**Protein STRICTOSIDINE SYNTHASE-LIKE 3 (SSL3) in Arabidopsis thaliana**

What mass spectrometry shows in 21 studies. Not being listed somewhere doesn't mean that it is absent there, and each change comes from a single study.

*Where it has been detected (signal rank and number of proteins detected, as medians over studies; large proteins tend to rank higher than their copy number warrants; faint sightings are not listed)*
- leaf trichomes; no. 570 of 940 (1 study)
- leaf epidermis (Arabidopsis thaliana with Fusarium graminearum); no. 1200 of 3600 (1 study)
- mature pollen; no. 1400 of 3700 (1 study)
- leaf epidermis; no. 1800 of 3700 (1 study)
- seed; no. 3000 of 7800 (1 study)
- shoot; no. 2600 of 6000 (3 studies, 2200 to 3000)
- root; no. 2800 of 6600 (5 studies, 2400 to 3600)
- seedling; no. 2800 of 5000 (7 studies, 2400 to 4100)
- rosette; no. 3100 of 4600 (2 studies, 2600 to 3600)
- whole plant; no. 5600 of 10000 (1 study)

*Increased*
- Cvi-0 vs Col-0, imbibed seeds, monosomal fraction, in seeds of Arabidopsis thaliana accession Cvi-0 vs seeds of Arabidopsis thaliana accession Col-0: 4.1× (n=3)
- carbon starvation vs control with carbon, in atg7 knockout, in Arabidopsis thaliana plants: quantified only in atg7 carbon starvation (n=4)

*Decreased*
- pNHP1 line vs wild type, in leaves of 28-day-old Arabidopsis thaliana plants: 1.6× (n=3)
- pNHP2 line vs wild type, in leaves of 28-day-old Arabidopsis thaliana plants: 1.6× (n=3)

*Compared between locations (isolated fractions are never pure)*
- purified trichomes vs trichome-depleted leaf, in Arabidopsis thaliana: quantified only in Purified trichomes (n=4)